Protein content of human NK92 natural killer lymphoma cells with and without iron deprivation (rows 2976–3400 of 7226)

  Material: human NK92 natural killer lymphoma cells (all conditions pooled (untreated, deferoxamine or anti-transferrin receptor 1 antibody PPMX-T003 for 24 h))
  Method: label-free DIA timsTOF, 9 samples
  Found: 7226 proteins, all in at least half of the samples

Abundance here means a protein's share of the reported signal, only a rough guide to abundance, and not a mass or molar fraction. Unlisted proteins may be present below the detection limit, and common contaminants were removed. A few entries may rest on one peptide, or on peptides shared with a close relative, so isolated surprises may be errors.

symbol,protein name,share (ppm),detected in
EHBP1L1,EH domain-binding protein 1-like protein 1,55,9/9
RPTOR,Regulatory-associated protein of mTOR,55,9/9
MAPK8,Stress-activated protein kinase JNK,55,9/9
KYAT3,Kynurenine--oxoglutarate transaminase 3,55,9/9
PYCR1,"Pyrroline-5-carboxylate reductase 1, mitochondrial",55,9/9
MRPL53,Large ribosomal subunit protein mL53,55,9/9
FNDC3A,Fibronectin type-III domain-containing protein 3A,55,9/9
PPM1B,Protein phosphatase 1B,55,9/9
NFATC2IP,NFATC2-interacting protein,55,9/9
NUDCD3,NudC domain-containing protein 3,55,9/9
CEP250,Centrosome-associated protein CEP250,55,9/9
ZBTB8OS,Protein archease,55,9/9
TXNDC17,Thioredoxin domain-containing protein 17,55,9/9
GDI1,Rab GDP dissociation inhibitor alpha,55,9/9
GTPBP4,GTP-binding protein 4,55,9/9
TARS2,"Threonine--tRNA ligase, mitochondrial",55,9/9
NUFIP2,FMR1-interacting protein NUFIP2,55,9/9
FBXW11,F-box/WD repeat-containing protein 11,55,9/9
SENP3,Sentrin-specific protease 3,55,9/9
CCDC88B,Coiled-coil domain-containing protein 88B,55,9/9
CSTF2,Cleavage stimulation factor subunit 2,55,9/9
FANCA,Fanconi anemia group A protein,55,9/9
HYPK,Huntingtin-interacting protein K,55,9/9
ACACA,Acetyl-CoA carboxylase 1,55,9/9
NIP7,60S ribosome subunit biogenesis protein NIP7 homolog,55,9/9
PPP1R8,Nuclear inhibitor of protein phosphatase 1,55,9/9
MRPL3,Large ribosomal subunit protein uL3m,55,9/9
MRPL43,Large ribosomal subunit protein mL43,55,9/9
NUDT5,ADP-sugar pyrophosphatase,55,9/9
GCH1,GTP cyclohydrolase 1,55,9/9
TBC1D10C,Carabin,54,9/9
RDH13,Retinol dehydrogenase 13,54,9/9
RGS3,Regulator of G-protein signaling 3,54,9/9
GOLPH3,Golgi phosphoprotein 3,54,9/9
VPS26C,Vacuolar protein sorting-associated protein 26C,54,9/9
NUSAP1,Nucleolar and spindle-associated protein 1,54,9/9
CXorf38,Uncharacterized protein CXorf38,54,9/9
USP8,Ubiquitin carboxyl-terminal hydrolase 8,54,9/9
CUL4B,Cullin-4B,54,9/9
QTRT1,Queuine tRNA-ribosyltransferase catalytic subunit 1,54,9/9
CARD11,Caspase recruitment domain-containing protein 11,54,9/9
VPS39,Vam6/Vps39-like protein,54,9/9
GTF2B,Transcription initiation factor IIB,54,9/9
GATD3,"Glutamine amidotransferase-like class 1 domain-containing protein 3, mitochondrial",54,9/9
GDAP1,Ganglioside-induced differentiation-associated protein 1,54,9/9
IL32,Interleukin-32,54,9/9
CLIC4,Chloride intracellular channel protein 4,54,9/9
SGPL1,Sphingosine-1-phosphate lyase 1,54,9/9
SMAP1,Stromal membrane-associated protein 1,54,9/9
MCUR1,Mitochondrial calcium uniporter regulator 1,54,9/9
MRPL20,Large ribosomal subunit protein bL20m,54,9/9
SLC39A8,Metal cation symporter ZIP8,54,9/9
LGALS3BP,Galectin-3-binding protein,54,9/9
CFAP20,Cilia- and flagella-associated protein 20,54,9/9
METAP1,Methionine aminopeptidase 1,54,9/9
UQCRQ,Cytochrome b-c1 complex subunit 8,54,9/9
MTA1,Metastasis-associated protein MTA1,54,9/9
MRPL28,Large ribosomal subunit protein bL28m,54,9/9
PEF1,Peflin,54,9/9
ASH2L,Set1/Ash2 histone methyltransferase complex subunit ASH2,54,9/9
YKT6,Synaptobrevin homolog YKT6,54,9/9
RIOK1,Serine/threonine-protein kinase RIO1,54,9/9
MBP,Myelin basic protein,54,9/9
UBE2A,Ubiquitin-conjugating enzyme E2 A,53,9/9
MRPS17,Small ribosomal subunit protein uS17m,53,9/9
MNAT1,CDK-activating kinase assembly factor MAT1,53,9/9
NCBP3,Nuclear cap-binding protein subunit 3,53,9/9
KDM2A,Lysine-specific demethylase 2A,53,9/9
CLNS1A,Methylosome subunit pICln,53,9/9
PCM1,Pericentriolar material 1,53,9/9
GTF2H4,General transcription factor IIH subunit 4,53,9/9
FIP1L1,Pre-mRNA 3'-end-processing factor FIP1,53,9/9
CGAS,Cyclic GMP-AMP synthase,53,9/9
SYNE1,Nesprin-1,53,9/9
MFN2,Mitofusin-2,53,9/9
CCZ1B/CCZ1,Vacuolar fusion protein CCZ1 homolog B,53,9/9
RPL37,Large ribosomal subunit protein eL37,53,9/9
DOCK9,Dedicator of cytokinesis protein 9,53,9/9
UBAC2,Ubiquitin-associated domain-containing protein 2,53,9/9
TUBGCP3,Gamma-tubulin complex component 3,53,9/9
ZCCHC3,Zinc finger CCHC domain-containing protein 3,53,9/9
STX12,Syntaxin-12,53,9/9
NLRC3,NLR family CARD domain-containing protein 3,53,9/9
HELLS,Lymphoid-specific helicase,53,9/9
BAZ1A,Bromodomain adjacent to zinc finger domain protein 1A,53,9/9
DAGLB,Diacylglycerol lipase-beta,53,9/9
SNX1,Sorting nexin-1,53,9/9
NOP2,28S rRNA (cytosine(4447)-C(5))-methyltransferase,53,9/9
AHCTF1,Protein ELYS,53,9/9
MTERF3,"Transcription termination factor 3, mitochondrial",53,9/9
UBFD1,Ubiquitin domain-containing protein UBFD1,53,9/9
VPS18,Vacuolar protein sorting-associated protein 18 homolog,53,9/9
SEC23IP,SEC23-interacting protein,53,9/9
MSMO1,Methylsterol monooxygenase 1,53,9/9
SUCLA2,Succinate--CoA ligase,52,9/9
YTHDC1,YTH domain-containing protein 1,52,9/9
Q96P23,Myofibrillogenesis regulator MR-2,52,9/9
PRAF2,PRA1 family protein 2,52,9/9
CBX1,Chromobox protein homolog 1,52,9/9
ZMYM3,Zinc finger MYM-type protein 3,52,9/9
MRPL41,Large ribosomal subunit protein mL41,52,9/9
PLCG2,"1-phosphatidylinositol 4,5-bisphosphate phosphodiesterase gamma-2",52,9/9
CASC3,Protein CASC3,52,9/9
USP48,Ubiquitin carboxyl-terminal hydrolase 48,52,9/9
UBR1,E3 ubiquitin-protein ligase UBR1,52,9/9
PIAS4,E3 SUMO-protein ligase PIAS4,52,9/9
TMEM41A,Transmembrane protein 41A,52,9/9
MORC3,MORC family CW-type zinc finger protein 3,52,9/9
CHEK2,Checkpoint kinase 2,52,9/9
P4HA1,Prolyl 4-hydroxylase subunit alpha-1,52,9/9
TWF1,Twinfilin-1,52,9/9
FKBP2,Peptidyl-prolyl cis-trans isomerase FKBP2,52,9/9
ADAM10,Disintegrin and metalloproteinase domain-containing protein 10,52,9/9
RXRB,Retinoic acid receptor RXR-beta,52,9/9
TBC1D13,TBC1 domain family member 13,52,9/9
UFD1,Ubiquitin recognition factor in ER-associated degradation protein 1,52,9/9
FNTA,Protein farnesyltransferase/geranylgeranyltransferase type-1 subunit alpha,52,9/9
CDC40,Pre-mRNA-processing factor 17,52,9/9
ENO3,Beta-enolase,52,8/9
PPOX,Protoporphyrinogen oxidase,52,9/9
CRYBG1,Beta/gamma crystallin domain-containing protein 1,52,9/9
GRK2,Beta-adrenergic receptor kinase 1,52,9/9
PEX6,Peroxisomal ATPase PEX6,52,9/9
PQBP1,Polyglutamine-binding protein 1,52,9/9
NACC1,Nucleus accumbens-associated protein 1,52,9/9
MCTP2,Multiple C2 and transmembrane domain-containing protein 2,52,9/9
KYAT1,Kynurenine--oxoglutarate transaminase 1,52,9/9
TIMMDC1,"Complex I assembly factor TIMMDC1, mitochondrial",52,9/9
C8orf48,Uncharacterized protein C8orf48,52,8/9
PPIH,Peptidyl-prolyl cis-trans isomerase H,52,9/9
MCU,"Calcium uniporter protein, mitochondrial",52,9/9
LSM5,U6 snRNA-associated Sm-like protein LSm5,52,8/9
SLC44A2,Choline transporter-like protein,52,9/9
GATAD2A,Transcriptional repressor p66-alpha,51,9/9
ALKBH5,RNA demethylase ALKBH5,51,9/9
SAP30,Histone deacetylase complex subunit SAP30,51,9/9
YEATS2,YEATS domain-containing protein 2,51,9/9
RCC1L,RCC1-like G exchanging factor-like protein,51,9/9
APTX,Aprataxin,51,9/9
SCYL1,N-terminal kinase-like protein,51,9/9
Q9P0H6,AD-012 protein,51,9/9
CSNK1D,Casein kinase I isoform delta,51,9/9
AGAP2,"Arf-GAP with GTPase, ANK repeat and PH domain-containing protein 2",51,9/9
EHMT1,Histone-lysine N-methyltransferase EHMT1,51,9/9
HMG20A,High mobility group protein 20A,51,9/9
PRPF38B,Pre-mRNA-splicing factor 38B,51,9/9
TBK1,Serine/threonine-protein kinase TBK1,51,9/9
UPF2,Regulator of nonsense transcripts 2,51,9/9
RECQL,ATP-dependent DNA helicase Q1,51,9/9
ZBTB7A,Zinc finger and BTB domain-containing protein 7A,51,9/9
CCNK,Cyclin-K,51,9/9
ZC3H13,Zinc finger CCCH domain-containing protein 13,51,9/9
DNTTIP2,Deoxynucleotidyltransferase terminal-interacting protein 2,51,9/9
ECI2,Enoyl-CoA delta isomerase 2,51,9/9
MSL1,Male-specific lethal 1 homolog,51,9/9
GALNT1,Polypeptide N-acetylgalactosaminyltransferase 1,51,9/9
SLC35A4,SLC35A4 upstream open reading frame protein,51,9/9
TSC22D4,TSC22 domain family protein 4,51,9/9
ORC6,Origin recognition complex subunit 6,51,9/9
COG8,Conserved oligomeric Golgi complex subunit 8,51,9/9
CUSTOS,Protein CUSTOS,51,9/9
COG3,Conserved oligomeric Golgi complex subunit 3,51,9/9
GBE1,"1,4-alpha-glucan-branching enzyme",51,9/9
PHKA2,"Phosphorylase b kinase regulatory subunit alpha, liver isoform",50,9/9
RPUSD4,"Pseudouridylate synthase RPUSD4, mitochondrial",50,9/9
OARD1,ADP-ribose glycohydrolase OARD1,50,9/9
MLH1,DNA mismatch repair protein Mlh1,50,9/9
PPCDC,Phosphopantothenoylcysteine decarboxylase,50,9/9
NIBAN1,Protein Niban 1,50,9/9
DYSF,Dysferlin,50,9/9
NUBP1,Cytosolic Fe-S cluster assembly factor NUBP1,50,9/9
ARFIP2,Arfaptin-2,50,9/9
IRF2BPL,Probable E3 ubiquitin-protein ligase IRF2BPL,50,9/9
ATP1A3,Sodium/potassium-transporting ATPase subunit alpha-3,50,9/9
UBE4B,Ubiquitin conjugation factor E4 B,50,9/9
XRCC1,DNA repair protein XRCC1,50,9/9
UPP1,Uridine phosphorylase 1,50,9/9
AP3M1,AP-3 complex subunit mu-1,50,9/9
PTPN9,Tyrosine-protein phosphatase non-receptor type 9,50,9/9
PURB,Transcriptional regulator protein Pur-beta,50,9/9
NKIRAS2,NF-kappa-B inhibitor-interacting Ras-like protein 2,50,9/9
LRRC42,Leucine-rich repeat-containing protein 42,50,9/9
GLIPR1,Glioma pathogenesis-related protein 1,50,9/9
MED22,Mediator of RNA polymerase II transcription subunit 22,50,9/9
PRRC2B,Protein PRRC2B,50,9/9
SLIRP,"SRA stem-loop-interacting RNA-binding protein, mitochondrial",50,9/9
MTPN,Myotrophin,50,9/9
NGDN,Neuroguidin,50,9/9
YEATS4,YEATS domain-containing protein 4,50,9/9
GSK3B,Glycogen synthase kinase-3 beta,50,9/9
SMAD2,Mothers against decapentaplegic homolog 2,50,9/9
PAK4,Serine/threonine-protein kinase PAK 4,50,9/9
DOK1,Docking protein 1,50,9/9
RASA1,Ras GTPase-activating protein 1,50,9/9
TOP2B,DNA topoisomerase 2-beta,50,9/9
MKNK1,MAP kinase-interacting serine/threonine-protein kinase 1,50,9/9
ERLIN1,Erlin-1,50,9/9
PFN3,Profilin-3,49,9/9
KCNA3,Potassium voltage-gated channel subfamily A member 3,49,9/9
BRD2,Bromodomain-containing protein 2,49,9/9
BRMS1,Breast cancer metastasis-suppressor 1,49,9/9
ANAPC2,Anaphase-promoting complex subunit 2,49,9/9
TRUB1,Pseudouridylate synthase TRUB1,49,9/9
LRRC57,Leucine-rich repeat-containing protein 57,49,9/9
DPH6,Diphthine--ammonia ligase,49,9/9
DHX34,Probable ATP-dependent RNA helicase DHX34,49,9/9
ARF5,ADP-ribosylation factor 5,49,9/9
RCOR3,REST corepressor 3,49,9/9
MDC1,Mediator of DNA damage checkpoint protein 1,49,9/9
NCOA4,Nuclear receptor coactivator 4,49,9/9
STXBP1,Syntaxin-binding protein 1,49,9/9
IRGQ,Immunity-related GTPase family Q protein,49,9/9
R3HDM4,R3H domain-containing protein 4,49,9/9
TMEM205,Transmembrane protein 205,49,9/9
BTF3L4,Transcription factor BTF3 homolog 4,49,9/9
SPTY2D1,Protein SPT2 homolog,49,9/9
CCM2,Cerebral cavernous malformations 2 protein,49,9/9
NDC1,Nucleoporin NDC1,49,9/9
ARL1,ADP-ribosylation factor-like protein 1,49,9/9
RAC1,Ras-related C3 botulinum toxin substrate 1,49,9/9
AUP1,Lipid droplet-regulating VLDL assembly factor AUP1,49,9/9
CSF1,Macrophage colony-stimulating factor 1,49,9/9
PUM1,Pumilio homolog 1,49,9/9
PAXIP1,PAX-interacting protein 1,49,9/9
SP110,Sp110 nuclear body protein,49,9/9
B4DS24,RNA helicase,49,9/9
NCR3,Natural cytotoxicity triggering receptor 3,49,9/9
NT5DC1,5'-nucleotidase domain-containing protein 1,49,9/9
OSBPL5,Oxysterol-binding protein-related protein 5,49,9/9
HIP1R,Huntingtin-interacting protein 1-related protein,49,9/9
MAN2A1,Alpha-mannosidase 2,49,9/9
RMC1,Regulator of MON1-CCZ1 complex,49,9/9
PIK3C2A,Phosphatidylinositol 4-phosphate 3-kinase C2 domain-containing subunit alpha,49,9/9
NQO1,NAD(P)H dehydrogenase [quinone] 1,49,9/9
NKRF,NFKB repressing factor,49,9/9
KCMF1,E3 ubiquitin-protein ligase KCMF1,49,9/9
CNST,Consortin,48,9/9
TMEM30A,Cell cycle control protein 50A,48,9/9
IRF2BP2,Interferon regulatory factor 2-binding protein 2,48,9/9
CWF19L1,CWF19-like protein 1,48,9/9
PLIN3,Perilipin-3,48,9/9
SLC25A24,Mitochondrial adenyl nucleotide antiporter SLC25A24,48,9/9
DPAGT1,UDP-N-acetylglucosamine--dolichyl-phosphate N-acetylglucosaminephosphotransferase,48,9/9
KRTCAP2,Dolichyl-diphosphooligosaccharide--protein glycosyltransferase subunit KCP2,48,9/9
PPP3CA,Protein phosphatase 3 catalytic subunit alpha,48,9/9
AP3S1,AP-3 complex subunit sigma-1,48,9/9
AFM,Afamin,48,9/9
LPIN1,Phosphatidate phosphatase LPIN1,48,9/9
MVB12A,Multivesicular body subunit 12A,48,9/9
PCIF1,mRNA (2'-O-methyladenosine-N(6)-)-methyltransferase,48,9/9
NDRG3,Protein NDRG3,48,9/9
UBR7,Putative E3 ubiquitin-protein ligase UBR7,48,9/9
MB21D2,Nucleotidyltransferase MB21D2,48,9/9
ARFIP1,Arfaptin-1,48,9/9
SURF1,Surfeit locus protein 1,48,9/9
CDCA7,Cell division cycle-associated protein 7,48,9/9
TTC5,Tetratricopeptide repeat protein 5,48,9/9
NOL10,Nucleolar protein 10,48,9/9
GTF2H3,General transcription factor IIH subunit 3,48,9/9
LRCH3,DISP complex protein LRCH3,48,9/9
WDR44,WD repeat-containing protein 44,48,9/9
PCYT2,Ethanolamine-phosphate cytidylyltransferase,48,9/9
TMEM138,Transmembrane protein 138,48,9/9
REXO4,RNA exonuclease 4,48,9/9
B4DZT3,"cDNA FLJ50934, highly similar to Lamin-B1",48,9/9
ANXA4,Annexin A4,48,9/9
WDR46,WD repeat-containing protein 46,48,9/9
LARS2,"Leucine--tRNA ligase, mitochondrial",48,9/9
CBLB,E3 ubiquitin-protein ligase CBL-B,48,9/9
FLVCR1,Choline/ethanolamine transporter FLVCR1,48,9/9
ANKRD28,Serine/threonine-protein phosphatase 6 regulatory ankyrin repeat subunit A,48,9/9
SCO1,"Protein SCO1 homolog, mitochondrial",48,9/9
CD2BP2,CD2 antigen cytoplasmic tail-binding protein 2,47,9/9
HGH1,Protein HGH1 homolog,47,9/9
INTS15,Integrator complex subunit 15,47,9/9
QNG1,Queuosine 5'-phosphate N-glycosylase/hydrolase,47,9/9
EIF2B3,Translation initiation factor eIF2B subunit gamma,47,9/9
TTC39C,Tetratricopeptide repeat protein 39C,47,9/9
POLRMT,DNA-directed RNA polymerase,47,9/9
ATG5,Autophagy protein 5,47,9/9
PCGF5,Polycomb group RING finger protein 5,47,9/9
PGS1,"CDP-diacylglycerol--glycerol-3-phosphate 3-phosphatidyltransferase, mitochondrial",47,9/9
SERPING1,Plasma protease C1 inhibitor,47,9/9
PREB,Guanine nucleotide-exchange factor SEC12,47,9/9
RNF123,E3 ubiquitin-protein ligase RNF123,47,9/9
CERT1,Ceramide transfer protein,47,9/9
CASP2,Caspase-2,47,9/9
DMAC2,Distal membrane-arm assembly complex protein 2,47,9/9
GALNT2,Polypeptide N-acetylgalactosaminyltransferase 2,47,9/9
JAK3,Tyrosine-protein kinase JAK3,47,9/9
TAF6,Transcription initiation factor TFIID subunit 6,47,9/9
NUP35,Nucleoporin NUP35,47,9/9
MED15,Mediator of RNA polymerase II transcription subunit 15,47,9/9
SRA1,Steroid receptor RNA activator 1,47,9/9
SLC35F2,Solute carrier family 35 member F2,47,9/9
MVD,Diphosphomevalonate decarboxylase,47,9/9
PANX1,Pannexin-1,47,9/9
HELB,DNA helicase B,47,9/9
ZFP36L2,mRNA decay activator protein ZFP36L2,47,9/9
MAPK14,Mitogen-activated protein kinase 14,47,9/9
MTHFR,Methylenetetrahydrofolate reductase (NADPH),47,9/9
UBQLN4,Ubiquilin-4,47,9/9
ABR,Active breakpoint cluster region-related protein,47,9/9
NSL1,Kinetochore-associated protein NSL1 homolog,47,9/9
PTPA,Serine/threonine-protein phosphatase 2A activator,47,9/9
UBE2V2,Ubiquitin-conjugating enzyme E2 variant 2,46,9/9
PPP1R16B,Protein phosphatase 1 regulatory inhibitor subunit 16B,46,9/9
EZR,Ezrin,46,9/9
SYPL1,Synaptophysin like 1,46,9/9
FBXL18,F-box/LRR-repeat protein 18,46,9/9
DCTN4,Dynactin subunit 4,46,9/9
PPP4R1,Serine/threonine-protein phosphatase 4 regulatory subunit 1,46,9/9
C19orf47,Uncharacterized protein C19orf47,46,9/9
MAP2K3,Dual specificity mitogen-activated protein kinase kinase 3,46,9/9
KLC1,Kinesin light chain 1,46,9/9
HECTD3,E3 ubiquitin-protein ligase HECTD3,46,9/9
ARL6IP4,ADP-ribosylation factor-like protein 6-interacting protein 4,46,9/9
GNL2,Nucleolar GTP-binding protein 2,46,9/9
LAMTOR3,Ragulator complex protein LAMTOR3,46,9/9
PTP4A2,Protein tyrosine phosphatase type IVA 2,46,9/9
PTPRJ,Receptor-type tyrosine-protein phosphatase eta,46,9/9
AKTIP,AKT-interacting protein,46,9/9
NVL,Nuclear valosin-containing protein-like,46,9/9
SDR39U1,Epimerase family protein SDR39U1,46,9/9
BUD23,18S rRNA (guanine-N(7))-methyltransferase,46,9/9
DIDO1,Death-inducer obliterator 1,46,9/9
CEPT1,Choline/ethanolaminephosphotransferase 1,46,9/9
TMEM68,DGAT1/2-independent enzyme synthesizing storage lipids,46,9/9
ZNRD2,Protein ZNRD2,46,9/9
IRF4,Interferon regulatory factor 4,46,9/9
DLG3,Disks large homolog 3,46,9/9
PLRG1,Pleiotropic regulator 1,46,9/9
POR,NADPH--cytochrome P450 reductase,46,9/9
ERG28,Ergosterol biosynthetic protein 28 homolog,46,9/9
GRN,Progranulin,46,9/9
RBM38,RNA-binding protein 38,46,9/9
NDUFA12,NADH dehydrogenase [ubiquinone] 1 alpha subcomplex subunit 12,46,9/9
VRK3,Serine/threonine-protein kinase VRK3,46,9/9
ARL3,ADP-ribosylation factor-like protein 3,46,9/9
Q71US4,Translation initiation factor eIF2B subunit delta,46,9/9
ANKZF1,tRNA endonuclease ANKZF1,46,9/9
PPP1R2,Protein phosphatase inhibitor 2,46,9/9
COX6B1,Cytochrome c oxidase subunit 6B1,46,9/9
B3KWQ9,"cDNA FLJ43613 fis, clone SPLEN2015679, highly similar to TRAF3-interacting JNK-activating modulator",46,9/9
STXBP3,Syntaxin-binding protein 3,46,9/9
SMYD5,Protein-lysine N-trimethyltransferase SMYD5,46,9/9
VMA12,Vacuolar ATPase assembly protein VMA12,46,9/9
NCK1,SH2/SH3 adapter protein NCK1,45,9/9
RABGAP1,Rab GTPase-activating protein 1,45,9/9
ZCCHC8,Zinc finger CCHC domain-containing protein 8,45,9/9
ARMC8,Armadillo repeat-containing protein 8,45,9/9
ERMP1,Endoplasmic reticulum metallopeptidase 1,45,9/9
TXN2,"Thioredoxin, mitochondrial",45,9/9
MGME1,Mitochondrial genome maintenance exonuclease 1,45,9/9
HSPA13,Heat shock 70 kDa protein 13,45,9/9
VCPIP1,Deubiquitinating protein VCPIP1,45,9/9
CARMIL2,"Capping protein, Arp2/3 and myosin-I linker protein 2",45,9/9
FCHSD2,F-BAR and double SH3 domains protein 2,45,9/9
ASB3,Ankyrin repeat and SOCS box protein 3,45,9/9
PITRM1,"Presequence protease, mitochondrial",45,9/9
EXOSC3,Exosome complex component RRP40,45,9/9
NF2,Merlin,45,9/9
URB2,Unhealthy ribosome biogenesis protein 2 homolog,45,9/9
CUL5,Cullin-5,45,9/9
ZNF621,Zinc finger protein 621,45,9/9
CNOT3,CCR4-NOT transcription complex subunit 3,45,9/9
NAPG,Gamma-soluble NSF attachment protein,45,9/9
ATM,Serine-protein kinase ATM,45,9/9
PPA2,"Inorganic pyrophosphatase 2, mitochondrial",45,9/9
GEMIN2,Gem-associated protein 2,45,9/9
NIPSNAP3A,Protein NipSnap homolog 3A,45,9/9
SMAD4,Mothers against decapentaplegic homolog 4,45,9/9
VTI1A,Vesicle transport through interaction with t-SNAREs homolog 1A,45,9/9
INIP,SOSS complex subunit C,45,9/9
DCTD,Deoxycytidylate deaminase,45,9/9
RTF1,RNA polymerase-associated protein RTF1 homolog,45,9/9
SCAF11,Protein SCAF11,45,9/9
MRPS31,Small ribosomal subunit protein mS31,45,9/9
EXOC1,Exocyst complex component 1,45,9/9
TP53BP1,TP53-binding protein 1,45,9/9
BSG,Basigin,45,9/9
MRPS28,Small ribosomal subunit protein bS1m,45,9/9
SPG21,Maspardin,45,9/9
XRN1,5'-3' exoribonuclease 1,45,9/9
SLC7A1,High affinity cationic amino acid transporter 1,45,9/9
TRAPPC5,Trafficking protein particle complex subunit 5,45,9/9
NMD3,60S ribosomal export protein NMD3,45,9/9
PRPF39,Pre-mRNA-processing factor 39,44,9/9
GET4,Golgi to ER traffic protein 4 homolog,44,9/9
NDUFAF7,"Protein arginine methyltransferase NDUFAF7, mitochondrial",44,9/9
FAM118A,Protein FAM118A,44,9/9
MED12,Mediator of RNA polymerase II transcription subunit 12,44,9/9
DHRS1,Dehydrogenase/reductase SDR family member 1,44,9/9
GPN3,GPN-loop GTPase 3,44,9/9
RBM15B,Putative RNA-binding protein 15B,44,9/9
GPAT4,Glycerol-3-phosphate acyltransferase 4,44,9/9
HLA-F,"HLA class I histocompatibility antigen, alpha chain F",44,9/9
WRAP53,Telomerase Cajal body protein 1,44,9/9
B4DGN8,"Procollagen-lysine,2-oxoglutarate 5-dioxygenase 1",44,9/9
TRABD,TraB domain-containing protein,44,9/9
NARS2,Asparaginyl-tRNA synthetase,44,9/9
RPS6KB1,Ribosomal protein S6 kinase beta-1,44,9/9
B7Z6C9,Transmembrane 9 superfamily member,44,9/9
CPSF1,Cleavage and polyadenylation specificity factor subunit 1,44,9/9
NUP88,Nuclear pore complex protein Nup88,44,9/9
MICU2,"Calcium uptake protein 2, mitochondrial",44,9/9
MAU2,MAU2 chromatid cohesion factor homolog,44,9/9
SBNO1,Protein strawberry notch homolog 1,44,9/9
DDX41,Probable ATP-dependent RNA helicase DDX41,44,9/9
MRPS26,Small ribosomal subunit protein mS26,44,9/9
SGO1,Shugoshin 1,44,9/9
CDK2AP1,Cyclin-dependent kinase 2-associated protein 1,44,9/9
NADSYN1,Glutamine-dependent NAD(+) synthetase,44,9/9
MMTAG2,Multiple myeloma tumor-associated protein 2,44,9/9
PTPN23,Tyrosine-protein phosphatase non-receptor type 23,44,9/9
YTHDC2,3'-5' RNA helicase YTHDC2,44,9/9
MED10,Mediator of RNA polymerase II transcription subunit 10,44,9/9
RAD51C,DNA repair protein RAD51 homolog 3,44,9/9
MIA2,Melanoma inhibitory activity protein 2,44,9/9
O00557,Neural cell adhesion molecule,44,9/9
TRMT13,tRNA:m(4)X modification enzyme TRM13 homolog,44,9/9
ESPL1,Separin,44,9/9
WHR1,Winged helix repair factor 1,44,9/9
MRPL30,Large ribosomal subunit protein uL30m,44,9/9
GAMT,Guanidinoacetate N-methyltransferase,44,9/9